# Os01g0821700 Non-green plastid inner envelope membrane protein in Oryza sativa

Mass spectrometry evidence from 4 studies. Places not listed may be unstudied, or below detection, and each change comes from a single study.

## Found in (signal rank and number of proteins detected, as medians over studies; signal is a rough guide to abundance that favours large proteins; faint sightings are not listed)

* seed; no. 1200 of 6000 (1 study)
* seedling; no. 1300 of 4200 (1 study)
* leaf; no. 3800 of 7500 (3 studies, 2400 to 4100)

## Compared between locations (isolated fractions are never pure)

* Oryza sativa | seed vs leaf | 5.2x higher (n=3)